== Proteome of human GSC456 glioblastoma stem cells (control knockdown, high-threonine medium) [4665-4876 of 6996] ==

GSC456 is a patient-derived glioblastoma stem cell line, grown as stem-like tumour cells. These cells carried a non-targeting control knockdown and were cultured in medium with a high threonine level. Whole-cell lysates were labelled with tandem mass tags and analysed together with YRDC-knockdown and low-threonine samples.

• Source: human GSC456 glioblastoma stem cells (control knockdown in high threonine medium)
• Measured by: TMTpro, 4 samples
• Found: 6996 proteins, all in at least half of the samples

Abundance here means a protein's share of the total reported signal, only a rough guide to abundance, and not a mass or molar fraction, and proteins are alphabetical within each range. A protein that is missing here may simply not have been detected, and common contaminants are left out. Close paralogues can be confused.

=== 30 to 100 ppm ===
gene	name
A0A1W2PP11	Presenilin-associated rhomboid-like protein, mitochondrial
AAMP	Angio-associated migratory cell protein
ABCD1	ATP-binding cassette sub-family D member 1
ACAD10	Acyl-CoA dehydrogenase family member 10
AMZ2	Archaemetzincin-2
ANKRD44	Serine/threonine-protein phosphatase 6 regulatory ankyrin repeat subunit B
ARF6	ADP-ribosylation factor 6
ARHGAP18	Rho GTPase-activating protein 18
ARHGEF18	Rho guanine nucleotide exchange factor 18
ARL6IP4	ADP-ribosylation factor-like protein 6-interacting protein 4
ARLN	Sarcoplasmic/endoplasmic reticulum calcium ATPase regulator ARLN
ARSA	Arylsulfatase A
BBC3	Bcl-2-binding component 3, isoforms 1/2
BDH2	Dehydrogenase/reductase SDR family member 6
BRD8	Bromodomain-containing protein 8
C1orf122	Uncharacterized protein C1orf122
C2orf76	UPF0538 protein C2orf76
C6orf47	Uncharacterized protein C6orf47
CAMK2B	Calcium/calmodulin-dependent protein kinase type II subunit beta
CASKIN2	Caskin-2
CC2D1B	Coiled-coil and C2 domain-containing protein 1B
CCDC102A	Coiled-coil domain-containing protein 102A
CCDC127	Coiled-coil domain-containing protein 127
CD109	CD109 antigen
CDK2AP1	Cyclin-dependent kinase 2-associated protein 1
CEND1	Cell cycle exit and neuronal differentiation protein 1
CHSY1	Chondroitin sulfate synthase 1
CISD3	CDGSH iron-sulfur domain-containing protein 3, mitochondrial
CLASRP	CLK4-associating serine/arginine-rich protein
CRBN	Protein cereblon
CSTF2T	Cleavage stimulation factor subunit 2 tau variant
DCUN1D4	DCN1-like protein 4
DENND6A	Protein DENND6A
DIP2A	Disco-interacting protein 2 homolog A
DIS3L	DIS3-like exonuclease 1
DNAJB6	DnaJ homolog subfamily B member 6
DNAJC1	DnaJ homolog subfamily C member 1
DPH2	2-(3-amino-3-carboxypropyl)histidine synthase subunit 2
DUOX1	Dual oxidase 1
DUSP3	Dual specificity protein phosphatase 3
E2F5	Transcription factor E2F5
ELAC1	Zinc phosphodiesterase ELAC protein 1
ENDOG	Endonuclease G, mitochondrial
ERG28	Ergosterol biosynthetic protein 28 homolog
FANCA	Fanconi anemia group A protein
FIG4	Polyphosphoinositide phosphatase
FKBPL	FK506-binding protein-like
FOXO3	Forkhead box protein O3
GAMT	Guanidinoacetate N-methyltransferase
GGT7	Glutathione hydrolase 7
GJA1	Gap junction alpha-1 protein
GLE1	mRNA export factor GLE1
GNAI1	Guanine nucleotide-binding protein G(i) subunit alpha-1
GOLGA7	Golgin subfamily A member 7
GOSR2	Golgi SNAP receptor complex member 2
GPATCH11	G patch domain-containing protein 11
GRWD1	Glutamate-rich WD repeat-containing protein 1
GSK3A	Glycogen synthase kinase-3 alpha
GTF2H4	General transcription factor IIH subunit 4
GXYLT1	Glucoside xylosyltransferase 1
H2AZ2	Histone H2A.V
HACL1	2-hydroxyacyl-CoA lyase 1
HECTD4	Probable E3 ubiquitin-protein ligase HECTD4
HEMK2	Methyltransferase HEMK2
HEXIM2	Protein HEXIM2
HLA-B	HLA class I histocompatibility antigen, B alpha chain
HMGXB4	HMG domain-containing protein 4
HPS5	BLOC-2 complex member HPS5
IL6ST	Interleukin-6 receptor subunit beta
INTS10	Integrator complex subunit 10
KCTD10	BTB/POZ domain-containing adapter for CUL3-mediated RhoA degradation protein 3
KDM3A	Lysine-specific demethylase 3A
KNOP1	Lysine-rich nucleolar protein 1
LETMD1	LETM1 domain-containing protein 1
LIG3	DNA ligase 3
LMTK2	Serine/threonine-protein kinase LMTK2
LPIN2	Phosphatidate phosphatase LPIN2
LUZP1	Leucine zipper protein 1
LZTS1	Leucine zipper putative tumor suppressor 1
MARK1	Serine/threonine-protein kinase MARK1
MCF2L	Guanine nucleotide exchange factor DBS
MED15	Mediator of RNA polymerase II transcription subunit 15
MID1	E3 ubiquitin-protein ligase Midline-1
MID2	Probable E3 ubiquitin-protein ligase MID2
MMAA	Methylmalonic aciduria type A protein, mitochondrial
MMTAG2	Multiple myeloma tumor-associated protein 2
MNAT1	CDK-activating kinase assembly factor MAT1
MNDA	Myeloid cell nuclear differentiation antigen
MOCS1	Molybdenum cofactor biosynthesis protein 1
MOCS3	Adenylyltransferase and sulfurtransferase MOCS3
MRFAP1	MORF4 family-associated protein 1
MRPL21	Large ribosomal subunit protein bL21m
MRPL30	Large ribosomal subunit protein uL30m
MRPL54	Large ribosomal subunit protein mL54
MTG2	Mitochondrial ribosome-associated GTPase 2
MVB12B	Multivesicular body subunit 12B
N4BP2	NEDD4-binding protein 2
NCBP3	Nuclear cap-binding protein subunit 3
NFIC	Nuclear factor 1 C-type
NME6	Nucleoside diphosphate kinase
NOL9	Polynucleotide 5'-hydroxyl-kinase NOL9
NOPCHAP1	NOP protein chaperone 1
NSUN6	tRNA (cytosine(72)-C(5))-methyltransferase NSUN6
NUP43	Nucleoporin Nup43
PANK1	Pantothenate kinase 1
PARP2	Poly [ADP-ribose] polymerase
PEX16	Peroxisomal membrane protein PEX16
PFKFB3	6-phosphofructo-2-kinase/fructose-2,6-bisphosphatase 3
PGAP4	GPI-N-acetylgalactosamine transferase PGAP4
PITPNM1	Membrane-associated phosphatidylinositol transfer protein 1
PLEKHF2	Pleckstrin homology domain-containing family F member 2
PLXNB3	Plexin-B3
PNKP	Bifunctional polynucleotide phosphatase/kinase
POLR3H	DNA-directed RNA polymerase III subunit RPC8
POMK	Protein O-mannose kinase
POMT2	Protein O-mannosyl-transferase 2
PPP1R21	Protein phosphatase 1 regulatory subunit 21
PRKD3	Serine/threonine-protein kinase D3
PRXL2B	Peroxiredoxin-like 2B
PTDSS2	Phosphatidylserine synthase 2
R3HCC1	R3H and coiled-coil domain-containing protein 1
RAB7B	Ras-related protein Rab-7b
RAPGEF1	Rap guanine nucleotide exchange factor 1
RBFA	Putative ribosome-binding factor A, mitochondrial
REEP2	Receptor expression-enhancing protein 2
RFX1	MHC class II regulatory factor RFX1
RICTOR	Rapamycin-insensitive companion of mTOR
SAP30	Histone deacetylase complex subunit SAP30
SCRN3	Secernin-3
SDHAF3	Succinate dehydrogenase assembly factor 3, mitochondrial
SDHC	Succinate dehydrogenase cytochrome b560 subunit, mitochondrial
SEPTIN6	Septin-6
SFXN4	Sideroflexin-4
SHARPIN	Sharpin
SLC25A4	ADP/ATP translocase 1
SLC30A1	Proton-coupled zinc antiporter SLC30A1
SLC7A6OS	Probable RNA polymerase II nuclear localization protein SLC7A6OS
SMC6	Structural maintenance of chromosomes protein 6
SMCR8	Guanine nucleotide exchange protein SMCR8
SMIM20	Small integral membrane protein 20
SPART	Spartin
SPIN1	Spindlin-1
SSR3	Translocon-associated protein subunit gamma
SUCO	SUN domain-containing ossification factor
SYNJ1	Synaptojanin-1
TAF5	Transcription initiation factor TFIID subunit 5
TANGO6	Transport and Golgi organization protein 6 homolog
TAOK2	Serine/threonine-protein kinase TAO2
TARBP2	RISC-loading complex subunit TARBP2
TCF12	Transcription factor 12
TMA7	Translation machinery-associated protein 7
TMEM115	Transmembrane protein 115
TMEM131	Transmembrane protein 131
TMEM205	Transmembrane protein 205
TMEM9	Proton-transporting V-type ATPase complex assembly regulator TMEM9
TOM1L2	TOM1-like protein 2
TOMM22	Mitochondrial import receptor subunit TOM22 homolog
TRADD	Tumor necrosis factor receptor type 1-associated DEATH domain protein
TRAPPC5	Trafficking protein particle complex subunit 5
TRAPPC6B	Trafficking protein particle complex subunit 6B
TTC39C	Tetratricopeptide repeat protein 39C
TTC9C	Tetratricopeptide repeat protein 9C
TTPAL	Alpha-tocopherol transfer protein-like
TUBA4A	Tubulin alpha-4A chain
TXNDC15	Thioredoxin domain-containing protein 15
UBE2G1	Ubiquitin-conjugating enzyme E2 G1
UBE2V2	Ubiquitin-conjugating enzyme E2 variant 2
UBTD1	Ubiquitin domain-containing protein 1
USP32	Ubiquitin carboxyl-terminal hydrolase 32
VMA12	Vacuolar ATPase assembly protein VMA12
VSNL1	Visinin-like protein 1
YIF1B	Protein YIF1B
YIPF6	Protein YIPF6
YRDC	Threonylcarbamoyl-AMP synthase
ZCRB1	Zinc finger CCHC-type and RNA-binding motif-containing protein 1
ZFP42	Zinc finger protein 42 homolog
ZFP91	E3 ubiquitin-protein ligase ZFP91
ZMYM2	Zinc finger MYM-type protein 2
ZNF451	E3 SUMO-protein ligase ZNF451
ZNF768	Zinc finger protein 768
ZSWIM8	Zinc finger SWIM domain-containing protein 8
ZYG11B	Protein zyg-11 homolog B

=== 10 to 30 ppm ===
gene	description
ADISSP	Adipose-secreted signaling protein
ATP9B	Probable phospholipid-transporting ATPase IIB
BCL9	B-cell CLL/lymphoma 9 protein
BLOC1S5	Biogenesis of lysosome-related organelles complex 1 subunit 5
CEP112	Centrosomal protein of 112 kDa
CPQ	Carboxypeptidase Q
CPXM1	Probable carboxypeptidase X1
DDX60	Probable ATP-dependent RNA helicase DDX60
DUS1L	tRNA-dihydrouridine(16/17) synthase
EAF1	ELL-associated factor 1
FCHO1	F-BAR domain only protein 1
GLYR1	Cytokine-like nuclear factor N-PAC
GSTA4	Glutathione S-transferase A4
IRAK1	Interleukin-1 receptor-associated kinase 1
KBTBD6	Kelch repeat and BTB domain-containing protein 6
KHNYN	Protein KHNYN
MCRIP1	Mapk-regulated corepressor-interacting protein 1
MFGE8	Lactadherin
NADSYN1	Glutamine-dependent NAD(+) synthetase
NSL1	Kinetochore-associated protein NSL1 homolog
POP7	Ribonuclease P protein subunit p20
PRAME	Melanoma antigen preferentially-expressed in tumors
RBM34	RNA-binding protein 34
RFX7	DNA-binding protein RFX7
RGS12	Regulator of G-protein signaling 12
RWDD1	RWD domain-containing protein 1
SCYL3	Protein-associating with the carboxyl-terminal domain of ezrin
SLC9A6	Sodium/hydrogen exchanger 6
TRAPPC2L	Trafficking protein particle complex subunit 2-like protein
ZNF354B	Zinc finger protein 354B